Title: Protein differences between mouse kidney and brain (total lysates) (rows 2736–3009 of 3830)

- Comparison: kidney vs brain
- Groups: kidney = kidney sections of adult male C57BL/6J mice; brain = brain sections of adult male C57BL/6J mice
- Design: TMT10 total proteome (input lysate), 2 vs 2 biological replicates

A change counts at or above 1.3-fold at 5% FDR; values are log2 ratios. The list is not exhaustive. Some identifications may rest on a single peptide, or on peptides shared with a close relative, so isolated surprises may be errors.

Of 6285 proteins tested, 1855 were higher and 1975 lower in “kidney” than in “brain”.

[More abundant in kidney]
symbol	description	log2 fold change
Fgg	Fibrinogen gamma chain	+0.8
Unc93b1	Protein unc-93 homolog B1	+0.8
Fermt2	Fermitin family homolog 2	+0.8
Gsn	Gelsolin	+0.8
Chuk	Inhibitor of nuclear factor kappa-B kinase subunit alpha	+0.8
Tpte	MCG118205, isoform CRA_c	+0.8
Mrps34	Small ribosomal subunit protein mS34	+0.8
Arcn1	Coatomer subunit delta	+0.8
Ssr2	Signal sequence receptor, beta, isoform CRA_b	+0.8
Rpl3	Large ribosomal subunit protein uL3	+0.8
Urod	Uroporphyrinogen decarboxylase	+0.8
Srek1ip1	Protein SREK1IP1	+0.8
Lipc	Hepatic triacylglycerol lipase	+0.8
Abcb10	ATP-binding cassette sub-family B member 10, mitochondrial	+0.8
Ccar1	Cell division cycle and apoptosis regulator protein 1	+0.8
Rpl5	Large ribosomal subunit protein uL18	+0.8
Card11	Caspase recruitment domain-containing protein 11	+0.8
Ssr1	Translocon-associated protein subunit alpha	+0.8
Galc	Galactocerebrosidase	+0.8
Dpp7	Dipeptidyl peptidase 2	+0.8
Tmem214	Transmembrane protein 214	+0.8
Osbpl9	Oxysterol-binding protein-related protein 9	+0.8
Psme1	Proteasome activator complex subunit 1	+0.8
Stk3	Serine/threonine-protein kinase 3	+0.8
Tma7	Coiled-coil domain containing 72	+0.8
Rps8	Small ribosomal subunit protein eS8	+0.8
Mrps7	Small ribosomal subunit protein uS7m	+0.8
Cox18	COX18 cytochrome c oxidase assembly homolog (S. cerevisiae), isoform CRA_c	+0.8
Pitrm1	Presequence protease, mitochondrial	+0.8
Slc43a1	Large neutral amino acids transporter small subunit 3	+0.8
Gnl2	Nucleolar GTP-binding protein 2	+0.8
Bop1	Ribosome biogenesis protein BOP1	+0.8
Dcaf5	DDB1- and CUL4-associated factor 5	+0.8
Dhrs1	Dehydrogenase/reductase SDR family member 1	+0.8
Ppox	Protoporphyrinogen oxidase	+0.8
Rpl10a	Ribosomal protein	+0.8
Tap1	Antigen peptide transporter 1	+0.8
Arhgap27	Rho GTPase-activating protein 27	+0.8
Olfr855	Olfactory receptor	+0.8
Rpl6	Large ribosomal subunit protein eL6	+0.8
Adck5	Uncharacterized aarF domain-containing protein kinase 5	+0.8
Copa	Coatomer subunit alpha	+0.8
Niban2	Protein Niban 2	+0.8
Cyp2b10	Cytochrome P450 2B10	+0.8
Mtus1	Microtubule-associated tumor suppressor 1 homolog	+0.8
Mrpl45	Large ribosomal subunit protein mL45	+0.8
Bcap31	B-cell receptor-associated protein 31	+0.8
Cyp2e1	Cytochrome P450 2E1	+0.8
Dio1	Iodothyronine deiodinase	+0.8
Lgals3bp	Galectin-3-binding protein	+0.8
Iscu	Iron-sulfur cluster assembly enzyme ISCU, mitochondrial	+0.8
Dut	Deoxyuridine 5'-triphosphate nucleotidohydrolase	+0.8
Gtpbp4	GTP-binding protein 4	+0.8
H2-K1	H-2 class I histocompatibility antigen, K-K alpha chain	+0.8
Tmed7	Protein Tmed7	+0.8
Map7	Ensconsin	+0.8
Anxa13	Annexin A13	+0.8
Pde3a	Phosphodiesterase	+0.8
Igkv4-91	Protein Igkv4-91	+0.8
Tex264	Testis-expressed protein 264 homolog	+0.8
Prrc1	Protein PRRC1	+0.8
Ei24	Etoposide induced 2.4 mRNA	+0.8
Xpnpep3	Xaa-Pro aminopeptidase 3	+0.8
Tmem97	Sigma intracellular receptor 2	+0.8
Entpd1	Ectonucleoside triphosphate diphosphohydrolase 1	+0.8
Rufy1	RUN and FYVE domain-containing protein 1	+0.8
Lmtk2	Serine/threonine-protein kinase LMTK2	+0.8
Aup1	Lipid droplet-regulating VLDL assembly factor AUP1	+0.8
Plcg2	1-phosphatidylinositol 4,5-bisphosphate phosphodiesterase gamma-2	+0.8
Ssbp1	Single-stranded DNA-binding protein	+0.8
Macroh2a1	Core histone macro-H2A.1	+0.8
Nlrx1	NLR family member X1	+0.8
G3bp1	Ras GTPase-activating protein-binding protein 1	+0.8
Naca	Nascent polypeptide-associated complex subunit alpha, muscle-specific form	+0.8
Stom	Stomatin	+0.8
Lyn	Tyrosine-protein kinase Lyn	+0.8
Dpyd	Dihydropyrimidine dehydrogenase [NADP(+)]	+0.8
Usp10	Ubiquitin carboxyl-terminal hydrolase 10	+0.8
Pdia4	Protein disulfide-isomerase A4	+0.8
Bmp3	Bone morphogenetic protein 3	+0.8
Timm50	Mitochondrial import inner membrane translocase subunit TIM50	+0.8
Calcrl	Calcitonin gene-related peptide type 1 receptor	+0.8
Cyb5b	Cytochrome b5 type B	+0.8
IntS13	Integrator complex subunit 13	+0.8
Prdx3	Thioredoxin-dependent peroxide reductase, mitochondrial	+0.8
Ganc	Neutral alpha-glucosidase C	+0.8
Rps3a	Small ribosomal subunit protein eS1	+0.8
Rpn2	Dolichyl-diphosphooligosaccharide--protein glycosyltransferase subunit 2	+0.8
Zmpste24	CAAX prenyl protease 1 homolog	+0.8
Erlin1	Erlin-1	+0.8
Yme1l1	ATP-dependent zinc metalloprotease YME1L1	+0.8
Tmem119	Transmembrane protein 119	+0.8
Pdia3	Protein disulfide-isomerase A3	+0.8
Pds5a	Sister chromatid cohesion protein PDS5 homolog A	+0.8
Utrn	Protein Utrn	+0.8
Cwc22	Pre-mRNA-splicing factor CWC22 homolog	+0.8
Q6PIU9	Uncharacterized protein FLJ45252 homolog	+0.8
Ehd1	EH domain-containing protein 1	+0.8
Slu7	Pre-mRNA-splicing factor SLU7	+0.8
Vwa5a	von Willebrand factor A domain-containing protein 5A	+0.8
Scarb1	Scavenger receptor class B member 1	+0.8
Rpl31	Large ribosomal subunit protein eL31	+0.8
J3QNT2	Protein Gm5435	+0.8
Sema4b	Semaphorin-4B	+0.8
Sar1b	GTP-binding protein SAR1b	+0.8
Eif3k	Eukaryotic translation initiation factor 3 subunit K	+0.8
Mrpl2	39S ribosomal protein L2, mitochondrial	+0.8
Arhgap29	Rho GTPase-activating protein 29	+0.8
Iba57	Iron-sulfur cluster assembly factor IBA57, mitochondrial	+0.7
Srsf1	Serine/arginine-rich-splicing factor 1	+0.7
Coq9	Ubiquinone biosynthesis protein COQ9, mitochondrial	+0.7
Uroc1	Urocanate hydratase	+0.7
Eif4a1	Eukaryotic initiation factor 4A-I	+0.7
Gpr107	Expressed sequence AI790205	+0.7
Cd63	CD63 antigen	+0.7
Hnrnpab	Heterogeneous nuclear ribonucleoprotein A/B	+0.7
Phykpl	5-phosphohydroxy-L-lysine phospho-lyase	+0.7
Mogs	Mannosyl-oligosaccharide glucosidase	+0.7
Gtf2f1	General transcription factor IIF subunit 1	+0.7
Phb1	Prohibitin 1	+0.7
Slc30a5	Proton-coupled zinc antiporter SLC30A5	+0.7
Pmpcb	Mitochondrial-processing peptidase subunit beta	+0.7
Eif2a	Eukaryotic translation initiation factor 2A	+0.7
Rps16	40S ribosomal protein S16	+0.7
Acbd5	Acyl-CoA-binding domain-containing protein 5	+0.7
Rab5c	Ras-related protein Rab-5C	+0.7
Lmna	Prelamin-A/C	+0.7
Sat2	Thialysine N-epsilon-acetyltransferase	+0.7
Lamb2	Laminin subunit beta-2	+0.7
Oxa1l	Mitochondrial inner membrane protein OXA1L	+0.7
Rras	Ras-related protein R-Ras	+0.7
Hbbt1	Beta-globin	+0.7
Rpl9	Large ribosomal subunit protein uL6	+0.7
Zfp800	MCG12507, isoform CRA_a	+0.7
Cyp4f13	Protein Cyp4f13	+0.7
F6SVV1	Protein Gm9493	+0.7
Txnrd1	Thioredoxin reductase 1, cytoplasmic	+0.7

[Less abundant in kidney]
gene	protein	log2 fold change
Hspa4	Heat shock 70 kDa protein 4	-1.1
Becn1	Beclin-1	-1.1
Sptbn1	Spectrin beta chain, non-erythrocytic 1	-1.1
Pdzd8	PDZ domain-containing protein 8	-1.1
Septin9	Septin-9	-1.1
Plxdc1	Plexin domain-containing protein 1	-1.1
Map9	Microtubule-associated protein 9	-1.1
Miga1	Mitoguardin 1	-1.1
Rasgrp2	RAS guanyl-releasing protein 2	-1.1
Slc25a44	RIKEN cDNA B430110G05, isoform CRA_c	-1.1
Nudcd3	NudC domain-containing protein 3	-1.1
Strn3	Striatin-3	-1.1
Pgam1	Phosphoglycerate mutase	-1.1
Gng5	Guanine nucleotide-binding protein subunit gamma	-1.1
Mast3	Microtubule-associated serine/threonine-protein kinase 3	-1.1
Hsdl1	Inactive hydroxysteroid dehydrogenase-like protein 1	-1.1
Tubal3	Tubulin alpha chain-like 3	-1.1
Kpna1	Importin subunit alpha-5	-1.1
Sec22b	Vesicle-trafficking protein SEC22b	-1.1
Slc25a12	Electrogenic aspartate/glutamate antiporter SLC25A12, mitochondrial	-1.1
Ttyh3	Protein tweety homolog 3	-1.1
Kif3a	Kinesin-like protein	-1.1
Ankrd50	Protein Ankrd50	-1.1
Cmtr1	Cap-specific mRNA (nucleoside-2'-O-)-methyltransferase 1	-1.1
Osbpl1a	Oxysterol-binding protein	-1.1
Pip4p2	Type 2 phosphatidylinositol 4,5-bisphosphate 4-phosphatase	-1.1
Dctn1	Dynactin subunit 1	-1.1
Gphn	Gephyrin	-1.1
Mad1l1	Mitotic spindle assembly checkpoint protein MAD1	-1.1
Appl1	DCC-interacting protein 13-alpha	-1.1
Taok2	Serine/threonine-protein kinase TAO2	-1.0
Kbtbd2	Kelch repeat and BTB domain-containing protein 2	-1.0
Mapk3	Mitogen-activated protein kinase	-1.0
Ksr1	Kinase suppressor of Ras 1	-1.0
Eri3	ERI1 exoribonuclease 3	-1.0
Zfr	Zinc finger RNA-binding protein	-1.0
Kynu	Kynureninase	-1.0
Irs2	Insulin receptor substrate 2	-1.0
Tbcb	Tubulin-folding cofactor B	-1.0
Pltp	Phospholipid transfer protein	-1.0
Denr	Density-regulated protein	-1.0
Rabggtb	Geranylgeranyl transferase type-2 subunit beta	-1.0
Klc2	Kinesin light chain 2	-1.0
Mal2	Mal, T-cell differentiation protein 2	-1.0
Mtarc1	Mitochondrial amidoxime-reducing component 1	-1.0
Pafah1b1	Platelet-activating factor acetylhydrolase IB subunit beta	-1.0
Serpine2	Glia-derived nexin	-1.0
Gnpda2	Glucosamine-6-phosphate isomerase	-1.0
Armt1	Damage-control phosphatase ARMT1	-1.0
Hecw2	E3 ubiquitin-protein ligase HECW2	-1.0
Micu1	Calcium uptake protein 1, mitochondrial	-1.0
Atp6ap1	ATPase, H+ transporting, lysosomal accessory protein	-1.0
Csnk2a2	Casein kinase II subunit alpha'	-1.0
Fasn	Fatty acid synthase	-1.0
Rab4a	Ras-related protein Rab-4A	-1.0
Trappc2l	Trafficking protein particle complex subunit 2-like protein	-1.0
Dync1li1	Cytoplasmic dynein 1 light intermediate chain 1	-1.0
Hdhd2	Haloacid dehalogenase-like hydrolase domain-containing protein 2	-1.0
Mgll	Monoglyceride lipase	-1.0
Cdipt	CDP-diacylglycerol--inositol 3-phosphatidyltransferase	-1.0
Tollip	Toll interacting protein, isoform CRA_b	-1.0
Sh3glb1	Endophilin-B1	-1.0
Prpsap2	Phosphoribosyl pyrophosphate synthase-associated protein 2	-1.0
Zdhhc17	Palmitoyltransferase ZDHHC17	-1.0
Vezt	Vezatin	-1.0
Eml2	Echinoderm microtubule-associated protein-like 2	-1.0
Coro1c	Coronin-1C	-1.0
Ipo7	Importin-7	-1.0
Tiprl	TIP41-like protein	-1.0
Daam2	Disheveled-associated activator of morphogenesis 2	-1.0
Prkar2a	Protein kinase, cAMP dependent regulatory, type II alpha	-1.0
Chm	Rab proteins geranylgeranyltransferase component A 1	-1.0
Dab1	Disabled homolog 1	-1.0
Dync1h1	Cytoplasmic dynein 1 heavy chain 1	-1.0
Pdxk	Pyridoxal kinase	-1.0
Ddx51	ATP-dependent RNA helicase DDX51	-1.0
Cars1	Cysteine--tRNA ligase, cytoplasmic	-1.0
Arpc5l	Actin-related protein 2/3 complex subunit 5	-1.0
Ttyh2	Protein tweety homolog 2	-1.0
Grik3	Glutamate receptor ionotropic, kainate 3	-1.0
Tbc1d24	TBC1 domain family member 24	-1.0
Raph1	Protein Raph1	-1.0
Pik3ca	Phosphatidylinositol 3-kinase, catalytic, alpha polypeptide, isoform CRA_a	-1.0
Rap1gap	Rap1 GTPase-activating protein 1	-1.0
Dctn5	Dynactin subunit 5	-1.0
Arf3	ADP-ribosylation factor 3	-1.0
Cul5	Cullin-5	-1.0
Dst	Dystonin	-1.0
Ccdc85a	Coiled-coil domain-containing protein 85A	-1.0
Dpp8	Dipeptidyl peptidase 8	-1.0
Gde1	Glycerophosphodiester phosphodiesterase 1	-1.0
Naa10	N-alpha-acetyltransferase 10	-1.0
Csnk1g3	Casein kinase I isoform gamma-3	-1.0
Cfl2	Cofilin-2	-1.0
Isyna1	Inositol-3-phosphate synthase 1	-1.0
Ip6k1	Inositol hexakisphosphate kinase 1	-1.0
Uba5	Ubiquitin-like modifier-activating enzyme 5	-1.0
Hnrnpr	Heterogeneous nuclear ribonucleoprotein R	-1.0
Acot11	Acyl-CoA thioesterase 11	-1.0
Atg7	Ubiquitin-like modifier-activating enzyme ATG7	-1.0
Cops6	COP9 signalosome complex subunit 6	-1.0
Csf1r	Macrophage colony-stimulating factor 1 receptor	-1.0
Pi4ka	Phosphatidylinositol 4-kinase alpha	-1.0
Cirbp	Cold inducible RNA binding protein, isoform CRA_a	-1.0
Arl8a	ADP-ribosylation factor-like protein 8A	-1.0
Gmps	GMP synthase [glutamine-hydrolyzing]	-1.0
Fbxo3	F-box only protein 3	-1.0
Rab6a	Ras-related protein Rab-6A	-1.0
Lrrc8a	Volume-regulated anion channel subunit LRRC8A	-1.0
Vps13c	Intermembrane lipid transfer protein VPS13C	-1.0
Cul2	Cullin-2	-1.0
Dgkd	Diacylglycerol kinase delta	-1.0
Atp6v0c	V-type proton ATPase proteolipid subunit	-1.0
Faim	Fas apoptotic inhibitory molecule 1	-1.0
Wdr48	WD repeat-containing protein 48	-1.0
Prmt7	Protein arginine N-methyltransferase 7	-1.0
Pnma8b	PNMA family member 8B	-1.0
Kcna2	Potassium voltage-gated channel subfamily A member 2	-1.0
Chn2	Beta-chimaerin	-1.0
Wdr36	Protein Wdr36	-1.0
Vac14	Protein VAC14 homolog	-1.0
Slc20a2	Sodium-dependent phosphate transporter 2	-1.0
Ykt6	Synaptobrevin homolog YKT6	-1.0
Asap2	Arf-GAP with SH3 domain, ANK repeat and PH domain-containing protein 2	-1.0
Hmox2	Heme oxygenase 2	-1.0
Oga	Protein O-GlcNAcase	-1.0
Ube2m	NEDD8-conjugating enzyme Ubc12	-1.0
Ugt2b35	UDP-glucuronosyltransferase	-1.0
Usp5	Ubiquitin carboxyl-terminal hydrolase 5	-1.0
Szt2	KICSTOR complex protein SZT2	-1.0
Edf1	Endothelial differentiation-related factor 1	-1.0
Map4k4	Mitogen-activated protein kinase kinase kinase kinase 4	-1.0
Ociad2	OCIA domain-containing protein 2	-1.0
Agap3	Arf-GAP with GTPase, ANK repeat and PH domain-containing protein 3	-1.0
Tusc3	Dolichyl-diphosphooligosaccharide--protein glycosyltransferase subunit TUSC3	-1.0
Tspan18	Tetraspanin-18	-1.0
Trappc9	Trafficking protein particle complex subunit 9	-1.0